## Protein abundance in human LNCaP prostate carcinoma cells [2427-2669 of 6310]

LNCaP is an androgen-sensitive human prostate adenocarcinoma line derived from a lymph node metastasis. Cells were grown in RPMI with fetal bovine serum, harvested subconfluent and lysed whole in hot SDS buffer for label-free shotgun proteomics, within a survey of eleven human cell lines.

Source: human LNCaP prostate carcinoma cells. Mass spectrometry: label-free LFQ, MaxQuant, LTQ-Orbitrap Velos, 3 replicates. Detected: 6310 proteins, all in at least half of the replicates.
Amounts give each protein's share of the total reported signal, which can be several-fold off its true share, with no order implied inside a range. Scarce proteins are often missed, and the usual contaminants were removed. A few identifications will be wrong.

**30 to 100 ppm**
ABCB8; ABI1; ABT1; ACP2; ADI1; AFF4; AGR2; AKTIP; ALG10/ALG10B; ANAPC1; ANKFY1; APP; ARFGEF2; ARHGEF17; ARIH1; ARL6; ARPC3; ASCC3; ASL; ATP6AP2; BCAS2; BRCA2; BRI3BP; CCDC124; CCDC50; CCNY; CD99; CDC16; CDKN2AIP; CHCHD6.
CHMP2A; CIB1; CMTR1; COA1; COBLL1; COTL1; CPPED1; CPS1; CSTB; CTNNBL1; CTSA; CYP20A1; CYTB; CZIB; DCP1A; DCUN1D5; DDI2; DDX52; DHCR7; DHX16; DMAP1; DMXL1; DPF2; DPY30; DUSP12; EHF; EIF2B4; ELOVL5; ELP1; EMC4.
EML4; ENGASE; EPB41L1; EPC1; ERC1; ERCC4; ERLEC1; EXOC1; EXOSC2; FAH; FAM114A1; FARP2; FERMT2; FTO; FUNDC2; GDPGP1; GFER; GMPPB; GOLM1; GOLM2; GOLPH3; GSN; HAX1; HDHD2; HECTD4; HPF1; HSD11B2; HSD17B8; HSPA12A; ICA1.
IFRD2; KDM3B; KIAA1217; KNOP1; KRI1; LDHD; LEMD2; LEMD3; LGALSL; MAGED2; MB; MCCC1; MCFD2; MCMBP; MECP2; MED14; MED23; METTL26; METTL3; MGAT2; MIOS; MORF4L2; MPG; MPRIP; MRPL28; MYCBP2; NAA25; NAAA; NDUFA2; NELFE.
NENF; NF1; NHLRC2; NIF3L1; NIPBL; NKRF; NMD3; NOA1; NPM3; NRDC; NUP153; NUP43; OSGEPL1; OVCA2; OXA1L; PAXX; PDCD5; PEA15; PEX19; PEX5; PGP; PIK3C2A; PIP4K2C; PLK1; PLOD1; PNPLA6; POLR1C; PPFIA1; PPIL2; PPP1R11.
PPP2R5D; PRKAA1; PRKRA; PRORP; PRPF39; PSMD9; PSME4; PTDSS1; PTGR3; PTK2; PUM1; PUM3; QDPR; RAB11B/RAB11A; RAB3D; RABGGTA; RAD23A; RASA1; RDH13; RFC1; RIPOR2; RPL29; RPL36A; RPS15; SCAMP1; SCD; SCLY; SDF2L1; SEC24C; SENP3.
SEPTIN3; SF3B5; SIGMAR1; SKIC2; SLK; SMC4; SNX12; SPCS3; SPTLC1; SRA1; SRFBP1; SRRM1; SSR1; STAM; STAM2; STAT1; STRN; STUB1; STXBP1; SUMO1; SUPT5H; SYNJ2BP; TAF15; TCAF1; TCF25; TERF2; TEX264; TFIP11; TIMM10; TIMM10B.
TIMM8B; TMA7; TMED1; TMEM87B; TPD52L1; TPRKB; TRAPPC4; TRMT1L; TSEN2; TSPYL1; TUBB4A; TUBGCP3; UBE2Z; UBL4A; UNC45A; UNG; UPF3B; UQCR10; USP11; USP28; USP48; USP54; UTP11; UTP25; WASHC5; WNK1; XRN1; YLPM1; YTHDF3; YWHAH.
ZC3H18; ZNF598; ZW10.